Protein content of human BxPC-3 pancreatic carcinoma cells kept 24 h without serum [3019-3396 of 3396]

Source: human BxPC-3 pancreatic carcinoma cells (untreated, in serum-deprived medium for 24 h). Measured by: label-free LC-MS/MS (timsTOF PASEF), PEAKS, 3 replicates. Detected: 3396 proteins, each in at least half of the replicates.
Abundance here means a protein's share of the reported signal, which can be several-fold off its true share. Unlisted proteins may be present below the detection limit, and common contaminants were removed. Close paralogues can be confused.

| rank | symbol | share (ppm) | seen in |
| --- | --- | --- | --- |
| 3019 | STAT3 | 11 | 3/3 |
| 3020 | USP16 | 11 | 3/3 |
| 3021 | VAC14 | 11 | 3/3 |
| 3022 | EPS8L2 | 11 | 3/3 |
| 3023 | LTBR | 11 | 3/3 |
| 3024 | VPS18 | 11 | 3/3 |
| 3025 | DIDO1 | 11 | 2/3 |
| 3026 | KIFBP | 11 | 3/3 |
| 3027 | CREBBP | 11 | 3/3 |
| 3028 | CCDC186 | 11 | 3/3 |
| 3029 | RAB27B | 11 | 2/3 |
| 3030 | ASNS | 11 | 2/3 |
| 3031 | ATAD3B | 11 | 3/3 |
| 3032 | MORF4L1 | 11 | 3/3 |
| 3033 | PARD3 | 11 | 3/3 |
| 3034 | BIRC6 | 11 | 3/3 |
| 3035 | UPF3B | 11 | 3/3 |
| 3036 | LEO1 | 11 | 2/3 |
| 3037 | SULF2 | 11 | 3/3 |
| 3038 | WAC | 11 | 3/3 |
| 3039 | PACS1 | 11 | 3/3 |
| 3040 | IFIT3 | 11 | 3/3 |
| 3041 | TMX4 | 11 | 3/3 |
| 3042 | DCAF1 | 11 | 3/3 |
| 3043 | LRRC40 | 11 | 3/3 |
| 3044 | LAMC2 | 11 | 3/3 |
| 3045 | GATAD2B | 11 | 3/3 |
| 3046 | FHIP2A | 11 | 3/3 |
| 3047 | DUS3L | 11 | 3/3 |
| 3048 | ICMT | 10 | 3/3 |
| 3049 | ZMYND8 | 10 | 3/3 |
| 3050 | PRCC | 10 | 2/3 |
| 3051 | STK32C | 10 | 3/3 |
| 3052 | ARHGEF12 | 10 | 3/3 |
| 3053 | TRIOBP | 10 | 3/3 |
| 3054 | ZNFX1 | 10 | 3/3 |
| 3055 | KIAA2013 | 10 | 3/3 |
| 3056 | NELFE | 10 | 3/3 |
| 3057 | TBC1D23 | 10 | 3/3 |
| 3058 | FOSL1 | 10 | 3/3 |
| 3059 | PEX3 | 10 | 2/3 |
| 3060 | CASC3 | 10 | 2/3 |
| 3061 | AHR | 10 | 3/3 |
| 3062 | RAB2B | 10 | 3/3 |
| 3063 | TARS2 | 10 | 3/3 |
| 3064 | UBE2L6 | 10 | 3/3 |
| 3065 | RNMT | 10 | 3/3 |
| 3066 | SBNO1 | 10 | 3/3 |
| 3067 | EXOC5 | 10 | 3/3 |
| 3068 | MAIP1 | 9.9 | 3/3 |
| 3069 | DICER1 | 9.9 | 3/3 |
| 3070 | RER1 | 9.9 | 2/3 |
| 3071 | PBK | 9.9 | 3/3 |
| 3072 | ACTR1B | 9.8 | 3/3 |
| 3073 | ZNRD2 | 9.8 | 3/3 |
| 3074 | ZWILCH | 9.8 | 3/3 |
| 3075 | TIAL1 | 9.8 | 3/3 |
| 3076 | SMPD4 | 9.8 | 3/3 |
| 3077 | CRIP2 | 9.8 | 3/3 |
| 3078 | SDC1 | 9.8 | 3/3 |
| 3079 | ECE1 | 9.7 | 3/3 |
| 3080 | NR2C2AP | 9.7 | 3/3 |
| 3081 | RBM19 | 9.7 | 3/3 |
| 3082 | ZNF185 | 9.7 | 3/3 |
| 3083 | GTF2E1 | 9.7 | 3/3 |
| 3084 | RBM26 | 9.7 | 3/3 |
| 3085 | RPRD1A | 9.7 | 3/3 |
| 3086 | JAK1 | 9.6 | 3/3 |
| 3087 | SF3B6 | 9.6 | 2/3 |
| 3088 | OXA1L | 9.5 | 3/3 |
| 3089 | KANK2 | 9.5 | 3/3 |
| 3090 | TOLLIP | 9.5 | 3/3 |
| 3091 | LYRM7 | 9.5 | 3/3 |
| 3092 | SELENOO | 9.5 | 3/3 |
| 3093 | HS1BP3 | 9.5 | 2/3 |
| 3094 | PLK1 | 9.4 | 3/3 |
| 3095 | AGO1 | 9.4 | 3/3 |
| 3096 | PHF2 | 9.4 | 3/3 |
| 3097 | WDFY1 | 9.4 | 2/3 |
| 3098 | WDR46 | 9.3 | 3/3 |
| 3099 | UTP4 | 9.3 | 3/3 |
| 3100 | NAGA | 9.3 | 2/3 |
| 3101 | UBL7 | 9.2 | 3/3 |
| 3102 | VPS11 | 9.2 | 3/3 |
| 3103 | MNAT1 | 9.1 | 3/3 |
| 3104 | XPO4 | 9.1 | 2/3 |
| 3105 | BCL2L13 | 9.1 | 3/3 |
| 3106 | POM121C | 9.1 | 3/3 |
| 3107 | ELP2 | 9.1 | 3/3 |
| 3108 | SMARCB1 | 9.1 | 3/3 |
| 3109 | SPTLC2 | 9.1 | 3/3 |
| 3110 | FAM83B | 9.1 | 3/3 |
| 3111 | TMF1 | 9.1 | 3/3 |
| 3112 | DBR1 | 9.1 | 2/3 |
| 3113 | SLC1A5 | 9.1 | 3/3 |
| 3114 | MYO5A | 9.1 | 3/3 |
| 3115 | ATPAF1 | 9.1 | 3/3 |
| 3116 | NHLRC2 | 9 | 3/3 |
| 3117 | RABEPK | 9 | 3/3 |
| 3118 | COMMD4 | 9 | 3/3 |
| 3119 | MORF4L2 | 8.9 | 3/3 |
| 3120 | HTT | 8.9 | 3/3 |
| 3121 | EPN1 | 8.9 | 3/3 |
| 3122 | METTL3 | 8.9 | 3/3 |
| 3123 | TTC19 | 8.9 | 3/3 |
| 3124 | MT-CO1 | 8.9 | 2/3 |
| 3125 | EHD4 | 8.9 | 3/3 |
| 3126 | CCDC9 | 8.9 | 3/3 |
| 3127 | FTO | 8.8 | 3/3 |
| 3128 | GOLGA5 | 8.8 | 3/3 |
| 3129 | NBN | 8.7 | 3/3 |
| 3130 | IWS1 | 8.7 | 2/3 |
| 3131 | SHMT1 | 8.7 | 3/3 |
| 3132 | HUS1 | 8.7 | 3/3 |
| 3133 | ARMC1 | 8.6 | 2/3 |
| 3134 | CHMP4C | 8.6 | 3/3 |
| 3135 | STAM | 8.5 | 3/3 |
| 3136 | MGAT2 | 8.5 | 3/3 |
| 3137 | IMPA1 | 8.5 | 3/3 |
| 3138 | EFCAB14 | 8.5 | 3/3 |
| 3139 | MYO10 | 8.5 | 3/3 |
| 3140 | YTHDC2 | 8.5 | 3/3 |
| 3141 | ZNF280C | 8.5 | 3/3 |
| 3142 | PATJ | 8.5 | 3/3 |
| 3143 | ABI2 | 8.4 | 3/3 |
| 3144 | TMEM201 | 8.4 | 3/3 |
| 3145 | DLGAP5 | 8.4 | 3/3 |
| 3146 | CC2D1A | 8.4 | 3/3 |
| 3147 | FGD3 | 8.4 | 3/3 |
| 3148 | RAB6A | 8.4 | 3/3 |
| 3149 | INPP4B | 8.4 | 3/3 |
| 3150 | RPAP3 | 8.4 | 3/3 |
| 3151 | WDR59 | 8.4 | 3/3 |
| 3152 | MOCS3 | 8.4 | 2/3 |
| 3153 | MT-ND4 | 8.3 | 2/3 |
| 3154 | MAP1S | 8.3 | 3/3 |
| 3155 | LRRC57 | 8.3 | 2/3 |
| 3156 | MT-ND5 | 8.3 | 3/3 |
| 3157 | EXOSC3 | 8.3 | 3/3 |
| 3158 | OXR1 | 8.3 | 3/3 |
| 3159 | TYW3 | 8.3 | 3/3 |
| 3160 | MGLL | 8.2 | 3/3 |
| 3161 | RAB23 | 8.2 | 2/3 |
| 3162 | DVL2 | 8.2 | 3/3 |
| 3163 | GNL3 | 8.2 | 3/3 |
| 3164 | FIP1L1 | 8.2 | 2/3 |
| 3165 | METTL14 | 8.2 | 3/3 |
| 3166 | CPNE3 | 8.1 | 3/3 |
| 3167 | SMTN | 8.1 | 2/3 |
| 3168 | ADD3 | 8.1 | 2/3 |
| 3169 | CETN2 | 8.1 | 3/3 |
| 3170 | RAPH1 | 8.1 | 3/3 |
| 3171 | TIA1 | 8.1 | 3/3 |
| 3172 | TBCB | 8.1 | 3/3 |
| 3173 | ALG13 | 8.1 | 3/3 |
| 3174 | MAP4K5 | 8.1 | 3/3 |
| 3175 | MMGT1 | 8 | 2/3 |
| 3176 | ATP9A | 8 | 2/3 |
| 3177 | DAB2 | 8 | 3/3 |
| 3178 | ASAP1 | 8 | 3/3 |
| 3179 | ZDHHC5 | 8 | 2/3 |
| 3180 | PTRH1 | 7.9 | 3/3 |
| 3181 | YTHDF1 | 7.9 | 3/3 |
| 3182 | ARL8B | 7.9 | 3/3 |
| 3183 | RANBP9 | 7.8 | 2/3 |
| 3184 | NFKBIA | 7.8 | 3/3 |
| 3185 | EIF1AD | 7.8 | 3/3 |
| 3186 | RBM12B | 7.8 | 2/3 |
| 3187 | KIF13A | 7.7 | 3/3 |
| 3188 | SLMAP | 7.7 | 3/3 |
| 3189 | PRPF38B | 7.7 | 3/3 |
| 3190 | SRGAP1 | 7.6 | 3/3 |
| 3191 | TOR1A | 7.6 | 2/3 |
| 3192 | PTGR3 | 7.6 | 2/3 |
| 3193 | ANKHD1 | 7.6 | 3/3 |
| 3194 | RRP15 | 7.5 | 3/3 |
| 3195 | PAK1 | 7.5 | 3/3 |
| 3196 | GOSR2 | 7.5 | 3/3 |
| 3197 | CUSTOS | 7.5 | 3/3 |
| 3198 | HOMER3 | 7.5 | 3/3 |
| 3199 | SYF2 | 7.5 | 3/3 |
| 3200 | CHD1L | 7.5 | 3/3 |
| 3201 | GID8 | 7.4 | 3/3 |
| 3202 | STK4 | 7.4 | 3/3 |
| 3203 | ARFGAP3 | 7.4 | 2/3 |
| 3204 | COQ6 | 7.4 | 2/3 |
| 3205 | PPCS | 7.4 | 3/3 |
| 3206 | ACTBL2 | 7.3 | 2/3 |
| 3207 | ADNP | 7.3 | 3/3 |
| 3208 | OSBPL10 | 7.3 | 2/3 |
| 3209 | ATG7 | 7.2 | 2/3 |
| 3210 | UBE2S | 7.2 | 2/3 |
| 3211 | CROT | 7.2 | 3/3 |
| 3212 | PPP6R2 | 7.2 | 3/3 |
| 3213 | REL | 7.2 | 3/3 |
| 3214 | MROH1 | 7.2 | 3/3 |
| 3215 | TNS3 | 7.1 | 3/3 |
| 3216 | NSMCE3 | 7.1 | 3/3 |
| 3217 | CEP170B | 7.1 | 2/3 |
| 3218 | TBCE | 7.1 | 3/3 |
| 3219 | ECT2 | 7.1 | 3/3 |
| 3220 | DNMBP | 7.1 | 2/3 |
| 3221 | KLC2 | 7.1 | 3/3 |
| 3222 | PPID | 7.1 | 3/3 |
| 3223 | SLFN5 | 7 | 2/3 |
| 3224 | ABCD1 | 7 | 3/3 |
| 3225 | TSEN34 | 7 | 3/3 |
| 3226 | MTPAP | 6.9 | 3/3 |
| 3227 | H1-0 | 6.9 | 3/3 |
| 3228 | PPP1R12B | 6.9 | 3/3 |
| 3229 | THOC6 | 6.8 | 3/3 |
| 3230 | SP3 | 6.8 | 3/3 |
| 3231 | TYK2 | 6.7 | 2/3 |
| 3232 | TATDN1 | 6.7 | 2/3 |
| 3233 | GIT2 | 6.7 | 2/3 |
| 3234 | PDE4DIP | 6.6 | 2/3 |
| 3235 | EDEM3 | 6.6 | 2/3 |
| 3236 | USP13 | 6.6 | 3/3 |
| 3237 | ZMYM2 | 6.6 | 3/3 |
| 3238 | ITSN1 | 6.6 | 3/3 |
| 3239 | TRIM56 | 6.6 | 3/3 |
| 3240 | MAP3K20 | 6.5 | 2/3 |
| 3241 | SSU72 | 6.5 | 3/3 |
| 3242 | SMARCA2 | 6.5 | 3/3 |
| 3243 | CHD3 | 6.5 | 3/3 |
| 3244 | RAB3D | 6.4 | 2/3 |
| 3245 | ARL8A | 6.4 | 2/3 |
| 3246 | FADD | 6.3 | 2/3 |
| 3247 | PSME4 | 6.3 | 2/3 |
| 3248 | METTL15 | 6.3 | 3/3 |
| 3249 | TOP3B | 6.3 | 3/3 |
| 3250 | FAM111A | 6.3 | 3/3 |
| 3251 | ERBIN | 6.2 | 3/3 |
| 3252 | CHTF18 | 6.1 | 2/3 |
| 3253 | MTMR3 | 6.1 | 2/3 |
| 3254 | RPP40 | 6.1 | 2/3 |
| 3255 | ZC3H11A | 6 | 3/3 |
| 3256 | SRP19 | 6 | 3/3 |
| 3257 | S100P | 6 | 3/3 |
| 3258 | CARMIL1 | 6 | 2/3 |
| 3259 | EPS8 | 5.9 | 3/3 |
| 3260 | SLC27A4 | 5.9 | 2/3 |
| 3261 | AJUBA | 5.9 | 3/3 |
| 3262 | URB2 | 5.9 | 2/3 |
| 3263 | CIP2A | 5.9 | 3/3 |
| 3264 | DHX16 | 5.9 | 3/3 |
| 3265 | GPR89A | 5.9 | 3/3 |
| 3266 | NFIX | 5.9 | 2/3 |
| 3267 | ELP3 | 5.9 | 3/3 |
| 3268 | LARP4B | 5.9 | 3/3 |
| 3269 | MAP4K4 | 5.8 | 3/3 |
| 3270 | POLR1D | 5.8 | 3/3 |
| 3271 | ARHGEF10 | 5.7 | 2/3 |
| 3272 | MDN1 | 5.7 | 2/3 |
| 3273 | FAM114A2 | 5.7 | 2/3 |
| 3274 | IREB2 | 5.7 | 3/3 |
| 3275 | NT5C | 5.7 | 2/3 |
| 3276 | N4BP1 | 5.6 | 3/3 |
| 3277 | RP2 | 5.6 | 2/3 |
| 3278 | MOSPD2 | 5.6 | 3/3 |
| 3279 | DCTN4 | 5.6 | 3/3 |
| 3280 | MRPL28 | 5.6 | 3/3 |
| 3281 | FN3KRP | 5.6 | 2/3 |
| 3282 | SLC30A1 | 5.5 | 3/3 |
| 3283 | MED12 | 5.5 | 2/3 |
| 3284 | PHKG2 | 5.5 | 3/3 |
| 3285 | TPRKB | 5.5 | 3/3 |
| 3286 | ASCC2 | 5.5 | 3/3 |
| 3287 | LRSAM1 | 5.5 | 3/3 |
| 3288 | DOCK7 | 5.4 | 3/3 |
| 3289 | STK3 | 5.4 | 3/3 |
| 3290 | STAP2 | 5.4 | 3/3 |
| 3291 | GOLGA1 | 5.4 | 3/3 |
| 3292 | KIF16B | 5.4 | 2/3 |
| 3293 | USP3 | 5.3 | 3/3 |
| 3294 | GABARAPL1 | 5.3 | 2/3 |
| 3295 | LIG3 | 5.3 | 3/3 |
| 3296 | HOOK1 | 5.3 | 3/3 |
| 3297 | TOE1 | 5.3 | 3/3 |
| 3298 | WDR55 | 5.2 | 3/3 |
| 3299 | MMAB | 5.2 | 3/3 |
| 3300 | TENT4B | 5.2 | 3/3 |
| 3301 | BCR | 5.2 | 2/3 |
| 3302 | KIF2A | 5.2 | 3/3 |
| 3303 | ARHGAP29 | 5.1 | 2/3 |
| 3304 | RRS1 | 5.1 | 2/3 |
| 3305 | STX17 | 5.1 | 2/3 |
| 3306 | SH2D4A | 5.1 | 3/3 |
| 3307 | PIK3CA | 5.1 | 3/3 |
| 3308 | GPT2 | 5.1 | 3/3 |
| 3309 | KCTD5 | 5.1 | 3/3 |
| 3310 | ZMYM4 | 5 | 3/3 |
| 3311 | ITPR2 | 5 | 2/3 |
| 3312 | CIAO1 | 5 | 2/3 |
| 3313 | STK38 | 5 | 3/3 |
| 3314 | NPEPL1 | 5 | 2/3 |
| 3315 | BPNT2 | 4.9 | 2/3 |
| 3316 | CDS2 | 4.9 | 2/3 |
| 3317 | MRPL24 | 4.9 | 2/3 |
| 3318 | TBC1D13 | 4.9 | 2/3 |
| 3319 | VPS28 | 4.9 | 2/3 |
| 3320 | ABR | 4.9 | 2/3 |
| 3321 | SCAF4 | 4.7 | 2/3 |
| 3322 | ATXN2 | 4.7 | 3/3 |
| 3323 | PDRG1 | 4.7 | 2/3 |
| 3324 | TUFT1 | 4.7 | 3/3 |
| 3325 | USF2 | 4.6 | 3/3 |
| 3326 | GNL2 | 4.6 | 3/3 |
| 3327 | SAAL1 | 4.6 | 2/3 |
| 3328 | MFSD5 | 4.6 | 2/3 |
| 3329 | TRIM26 | 4.6 | 3/3 |
| 3330 | BCAR3 | 4.5 | 2/3 |
| 3331 | AGFG1 | 4.5 | 3/3 |
| 3332 | RELL1 | 4.5 | 2/3 |
| 3333 | PIK3C3 | 4.5 | 2/3 |
| 3334 | SLC25A17 | 4.5 | 3/3 |
| 3335 | PCLAF | 4.4 | 3/3 |
| 3336 | BOP1 | 4.4 | 2/3 |
| 3337 | MIPEP | 4.4 | 3/3 |
| 3338 | UBQLN2 | 4.4 | 3/3 |
| 3339 | SURF2 | 4.4 | 2/3 |
| 3340 | KIAA1671 | 4.2 | 3/3 |
| 3341 | LIMCH1 | 4.2 | 2/3 |
| 3342 | ZCCHC8 | 4.2 | 2/3 |
| 3343 | COQ8B | 4.1 | 2/3 |
| 3344 | GAPDH | 4.1 | 2/3 |
| 3345 | MAN1A2 | 4.1 | 2/3 |
| 3346 | ZNF362 | 4 | 2/3 |
| 3347 | FMNL2 | 4 | 3/3 |
| 3348 | LSM14A | 4 | 2/3 |
| 3349 | SPRYD7 | 4 | 3/3 |
| 3350 | CCDC51 | 4 | 3/3 |
| 3351 | PRAG1 | 3.9 | 3/3 |
| 3352 | ATP6AP1 | 3.7 | 2/3 |
| 3353 | SVIL | 3.7 | 2/3 |
| 3354 | NVL | 3.7 | 2/3 |
| 3355 | ARHGEF40 | 3.7 | 2/3 |
| 3356 | MT2A | 3.7 | 3/3 |
| 3357 | PRKCD | 3.7 | 2/3 |
| 3358 | SCAF8 | 3.7 | 3/3 |
| 3359 | BAX | 3.6 | 3/3 |
| 3360 | TLE4 | 3.6 | 3/3 |
| 3361 | HMBS | 3.6 | 2/3 |
| 3362 | ARHGAP12 | 3.5 | 2/3 |
| 3363 | TCF25 | 3.5 | 2/3 |
| 3364 | TAOK1 | 3.5 | 2/3 |
| 3365 | HEATR5A | 3.5 | 2/3 |
| 3366 | GPHN | 3.4 | 2/3 |
| 3367 | VPS41 | 3.4 | 2/3 |
| 3368 | VAMP3 | 3.4 | 2/3 |
| 3369 | NOMO2 | 3.3 | 3/3 |
| 3370 | ZNF148 | 3.3 | 3/3 |
| 3371 | GTF2E2 | 3.3 | 2/3 |
| 3372 | SUPV3L1 | 3.2 | 2/3 |
| 3373 | DDX20 | 3.1 | 3/3 |
| 3374 | PHC3 | 3.1 | 3/3 |
| 3375 | KDM3B | 3 | 2/3 |
| 3376 | DYNLRB1 | 3 | 2/3 |
| 3377 | SH3KBP1 | 2.9 | 2/3 |
| 3378 | KGD4 | 2.9 | 2/3 |
| 3379 | NFIB | 2.8 | 2/3 |
| 3380 | BAZ2A | 2.7 | 2/3 |
| 3381 | CIAO2B | 2.7 | 2/3 |
| 3382 | PLEKHM2 | 2.6 | 2/3 |
| 3383 | RAB11FIP5 | 2.6 | 3/3 |
| 3384 | LRRC8D | 2.5 | 3/3 |
| 3385 | GTF2H1 | 2.5 | 3/3 |
| 3386 | PTK2B | 2.3 | 2/3 |
| 3387 | URB1 | 2.2 | 2/3 |
| 3388 | RARS2 | 2.1 | 2/3 |
| 3389 | STEAP3 | 2 | 2/3 |
| 3390 | ITGB6 | 1.9 | 2/3 |
| 3391 | MTMR9 | 1.8 | 2/3 |
| 3392 | FNBP4 | 1.8 | 3/3 |
| 3393 | ELOA | 1.7 | 2/3 |
| 3394 | EIPR1 | 1.7 | 2/3 |
| 3395 | THBS1 | 1.5 | 2/3 |
| 3396 | TIGAR | 1.3 | 2/3 |